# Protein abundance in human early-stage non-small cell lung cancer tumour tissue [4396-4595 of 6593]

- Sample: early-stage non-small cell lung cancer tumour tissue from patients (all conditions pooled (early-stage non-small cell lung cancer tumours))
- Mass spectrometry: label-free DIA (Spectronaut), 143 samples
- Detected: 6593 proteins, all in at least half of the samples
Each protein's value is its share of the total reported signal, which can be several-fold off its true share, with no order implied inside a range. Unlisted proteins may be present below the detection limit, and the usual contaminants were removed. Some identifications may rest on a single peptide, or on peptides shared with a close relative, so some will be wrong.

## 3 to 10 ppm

| Gene name | Name |
| --- | --- |
| AAAS | Aladin |
| ABCF2 | ATP-binding cassette sub-family F member 2 |
| ABI3BP | Target of Nesh-SH3 |
| ACAD10 | Acyl-CoA dehydrogenase family member 10 |
| ACYP1 | Acylphosphatase-1 |
| ADAM15 | Disintegrin and metalloproteinase domain-containing protein 15 |
| ADAM9 | Disintegrin and metalloproteinase domain-containing protein 9 |
| ADH1C | Alcohol dehydrogenase 1C |
| AGFG2 | Arf-GAP domain and FG repeat-containing protein 2 |
| AGO1 | Protein argonaute-1 |
| AGO2 | Protein argonaute-2 |
| ALG9 | Alpha-1,2-mannosyltransferase ALG9 |
| ANTXR2 | Anthrax toxin receptor 2 |
| AP3B1 | AP-3 complex subunit beta-1 |
| AQP1 | Aquaporin-1 |
| ARID3A | AT-rich interactive domain-containing protein 3A |
| ASRGL1 | Isoaspartyl peptidase/L-asparaginase |
| ATOX1 | Copper transport protein ATOX1 |
| ATXN2 | Ataxin-2 |
| B2M | Beta-2-microglobulin |
| BAZ1B | Tyrosine-protein kinase BAZ1B |
| BCKDHB | 2-oxoisovalerate dehydrogenase subunit beta, mitochondrial |
| BICD2 | Protein bicaudal D homolog 2 |
| BRD3 | Bromodomain-containing protein 3 |
| BST2 | Bone marrow stromal antigen 2 |
| BTK | Tyrosine-protein kinase BTK |
| CAPNS2 | Calpain small subunit 2 |
| CBL | E3 ubiquitin-protein ligase CBL |
| CC2D1B | Coiled-coil and C2 domain-containing protein 1B |
| CCDC88B | Coiled-coil domain-containing protein 88B |
| CCP110 | Centriolar coiled-coil protein of 110 kDa |
| CEACAM7 | Cell adhesion molecule CEACAM7 |
| CEP170 | Centrosomal protein of 170 kDa |
| CFAP36 | Cilia- and flagella-associated protein 36 |
| CHCHD6 | MICOS complex subunit MIC25 |
| CLEC11A | C-type lectin domain family 11 member A |
| CLPP | ATP-dependent Clp protease proteolytic subunit, mitochondrial |
| CLPX | ATP-dependent clpX-like chaperone, mitochondrial |
| CMA1 | Chymase |
| COBLL1 | Cordon-bleu protein-like 1 |
| COG8 | Conserved oligomeric Golgi complex subunit 8 |
| COL5A1 | Collagen alpha-1(V) chain |
| COPS7B | COP9 signalosome complex subunit 7b |
| COQ5 | 2-methoxy-6-polyprenyl-1,4-benzoquinol methylase, mitochondrial |
| CRAT | Carnitine O-acetyltransferase |
| CRBN | Protein cereblon |
| CRMP1 | Dihydropyrimidinase-related protein 1 |
| CRYM | Ketimine reductase mu-crystallin |
| CYP51A1 | Lanosterol 14-alpha demethylase |
| D2HGDH | D-2-hydroxyglutarate dehydrogenase, mitochondrial |
| DGKZ | Diacylglycerol kinase zeta |
| DHRSX | Polyprenol dehydrogenase |
| DHX29 | ATP-dependent RNA helicase DHX29 |
| DNALI1 | Axonemal dynein light intermediate polypeptide 1 |
| DOCK11 | Dedicator of cytokinesis protein 11 |
| DST | Dystonin |
| DYNLT1 | Dynein light chain Tctex-type 1 |
| ENPEP | Glutamyl aminopeptidase |
| EPDR1 | Mammalian ependymin-related protein 1 |
| EPS8L1 | Epidermal growth factor receptor kinase substrate 8-like protein 1 |
| ERI3 | ERI1 exoribonuclease 3 |
| EXOSC5 | Exosome complex component RRP46 |
| EXOSC9 | Exosome complex component RRP45 |
| FAF1 | FAS-associated factor 1 |
| FAM3B | Protein FAM3B |
| FAM50A | Protein FAM50A |
| FBN2 | Fibrillin-2 |
| FBXL8 | F-box/LRR-repeat protein 8 |
| FTSJ1 | tRNA (cytidine(32)/guanosine(34)-2'-O)-methyltransferase |
| FUCA2 | Plasma alpha-L-fucosidase |
| GALNT5 | Polypeptide N-acetylgalactosaminyltransferase 5 |
| GBP6 | Guanylate-binding protein 6 |
| GDAP1 | Ganglioside-induced differentiation-associated protein 1 |
| GGA2 | ADP-ribosylation factor-binding protein GGA2 |
| GNPTG | N-acetylglucosamine-1-phosphotransferase subunit gamma |
| GPLD1 | Phosphatidylinositol-glycan-specific phospholipase D |
| GPR89A/GPR89B | Golgi pH regulator A |
| GPRC5A | Retinoic acid-induced protein 3 |
| GRWD1 | Glutamate-rich WD repeat-containing protein 1 |
| GSTM2 | Glutathione S-transferase Mu 2 |
| GTF2E1 | General transcription factor IIE subunit 1 |
| GUCY1A1 | Guanylate cyclase soluble subunit alpha-1 |
| GZMA | Granzyme A |
| HDHD2 | Haloacid dehalogenase-like hydrolase domain-containing protein 2 |
| HFE | Hereditary hemochromatosis protein |
| HLTF | Helicase-like transcription factor |
| IGFBP2 | Insulin-like growth factor-binding protein 2 |
| IGHV1-2 | Immunoglobulin heavy variable 1-2 |
| IGHV1-46 | Immunoglobulin heavy variable 1-46 |
| IGLV6-57 | Immunoglobulin lambda variable 6-57 |
| IL1RN | Interleukin-1 receptor antagonist protein |
| INTS3 | Integrator complex subunit 3 |
| IPO13 | Importin-13 |
| IRS2 | Insulin receptor substrate 2 |
| ISCA1 | Iron-sulfur cluster assembly 1 homolog, mitochondrial |
| ISY1 | Pre-mRNA-splicing factor ISY1 homolog |
| ITCH | E3 ubiquitin-protein ligase Itchy homolog |
| LARP4B | La-related protein 4B |
| LGALSL | Galectin-related protein |
| LOXL4 | Lysyl oxidase homolog 4 |
| LRRC8A | Volume-regulated anion channel subunit LRRC8A |
| LRWD1 | Leucine-rich repeat and WD repeat-containing protein 1 |
| LSM4 | U6 snRNA-associated Sm-like protein LSm4 |
| MAD1L1 | Mitotic spindle assembly checkpoint protein MAD1 |
| MAFK | Transcription factor MafK |
| MAN2B2 | Epididymis-specific alpha-mannosidase |
| MAP1B | Microtubule-associated protein 1B |
| MAP2K4 | Dual specificity mitogen-activated protein kinase kinase 4 |
| METTL26 | Methyltransferase-like 26 |
| MFAP4 | Microfibril-associated glycoprotein 4 |
| MFF | Mitochondrial fission factor |
| MICU1 | Calcium uptake protein 1, mitochondrial |
| MISP | Mitotic interactor and substrate of PLK1 |
| MOCS3 | Adenylyltransferase and sulfurtransferase MOCS3 |
| MRPL11 | Large ribosomal subunit protein uL11m |
| MRPL41 | Large ribosomal subunit protein mL41 |
| MRPS18B | Small ribosomal subunit protein mS40 |
| MYCBP | c-Myc-binding protein |
| MYO5A | Unconventional myosin-Va |
| NCALD | Neurocalcin-delta |
| NCAM1 | Neural cell adhesion molecule 1 |
| NCDN | Neurochondrin |
| NFYA | Nuclear transcription factor Y subunit alpha |
| NHLRC3 | NHL repeat-containing protein 3 |
| NKAP | NF-kappa-B-activating protein |
| NT5E | 5'-nucleotidase |
| NTAN1 | Protein N-terminal asparagine amidohydrolase |
| ODR4 | Protein odr-4 homolog |
| PCIF1 | mRNA (2'-O-methyladenosine-N(6)-)-methyltransferase |
| PIGK | GPI-anchor transamidase |
| PIK3C3 | Phosphatidylinositol 3-kinase catalytic subunit type 3 |
| PKP4 | Plakophilin-4 |
| PLVAP | Plasmalemma vesicle-associated protein |
| PPIC | Peptidyl-prolyl cis-trans isomerase C |
| PPME1 | Protein phosphatase methylesterase 1 |
| PPP1R1B | Protein phosphatase 1 regulatory subunit 1B |
| PPP3CB | Serine/threonine-protein phosphatase 2B catalytic subunit beta isoform |
| PPP4R3B | Serine/threonine-protein phosphatase 4 regulatory subunit 3B |
| PPP6R2 | Serine/threonine-protein phosphatase 6 regulatory subunit 2 |
| PREX1 | Phosphatidylinositol 3,4,5-trisphosphate-dependent Rac exchanger 1 protein |
| PRKD2 | Serine/threonine-protein kinase D2 |
| PRODH | Proline dehydrogenase 1, mitochondrial |
| PRX | Periaxin |
| PUM2 | Pumilio homolog 2 |
| QPCT | Glutaminyl-peptide cyclotransferase |
| RAB4A | Ras-related protein Rab-4A |
| RABIF | Guanine nucleotide exchange factor MSS4 |
| RALGAPA2 | Ral GTPase-activating protein subunit alpha-2 |
| RALGAPB | Ral GTPase-activating protein subunit beta |
| RAP2A | Ras-related protein Rap-2a |
| RBMX | RNA-binding motif protein, X chromosome |
| RCL1 | RNA 3'-terminal phosphate cyclase-like protein |
| REEP3 | Receptor expression-enhancing protein 3 |
| RING1 | E3 ubiquitin-protein ligase RING1 |
| RNASEH2B | Ribonuclease H2 subunit B |
| RNF14 | E3 ubiquitin-protein ligase RNF14 |
| RPP40 | Ribonuclease P protein subunit p40 |
| RPS19BP1 | Active regulator of SIRT1 |
| RPS6KA4 | Ribosomal protein S6 kinase alpha-4 |
| RPS6KB2 | Ribosomal protein S6 kinase beta-2 |
| SH2D1A | SH2 domain-containing protein 1A |
| SLC16A1 | Monocarboxylate transporter 1 |
| SLC25A35 | Solute carrier family 25 member 35 |
| SLC38A1 | Sodium-coupled neutral amino acid symporter 1 |
| SLX9 | Ribosome biogenesis protein SLX9 homolog |
| SMC5 | Structural maintenance of chromosomes protein 5 |
| SMPD4 | Sphingomyelin phosphodiesterase 4 |
| SON | Protein SON |
| SPATS2 | Spermatogenesis-associated serine-rich protein 2 |
| STAT6 | Signal transducer and activator of transcription 6 |
| STAU2 | Double-stranded RNA-binding protein Staufen homolog 2 |
| STIM2 | Stromal interaction molecule 2 |
| STK3 | Serine/threonine-protein kinase 3 |
| STK38L | Serine/threonine-protein kinase 38-like |
| STRN4 | Striatin-4 |
| SUDS3 | Sin3 histone deacetylase corepressor complex component SDS3 |
| SYNRG | Synergin gamma |
| TACC2 | Transforming acidic coiled-coil-containing protein 2 |
| TATDN1 | Deoxyribonuclease TATDN1 |
| TBC1D23 | TBC1 domain family member 23 |
| TFIP11 | Tuftelin-interacting protein 11 |
| THOC1 | THO complex subunit 1 |
| TIMM23 | Mitochondrial import inner membrane translocase subunit Tim23 |
| TLR2 | Toll-like receptor 2 |
| TMEM243 | Transmembrane protein 243 |
| TMEM40 | Transmembrane protein 40 |
| TMOD1 | Tropomodulin-1 |
| TRMT6 | tRNA (adenine(58)-N(1))-methyltransferase non-catalytic subunit TRM6 |
| TSNAX | Translin-associated protein X |
| TTC38 | Tetratricopeptide repeat protein 38 |
| TUBB4A | Tubulin beta-4A chain |
| TXNDC15 | Thioredoxin domain-containing protein 15 |
| UBAC1 | Ubiquitin-associated domain-containing protein 1 |
| UBAP2 | Ubiquitin-associated protein 2 |
| UBE4B | Ubiquitin conjugation factor E4 B |
| UBR5 | E3 ubiquitin-protein ligase UBR5 |
| VRK2 | Serine/threonine-protein kinase VRK2 |
| WDTC1 | WD and tetratricopeptide repeats protein 1 |
| ZNF384 | Zinc finger protein 384 |
| ZNHIT6 | Box C/D snoRNA protein 1 |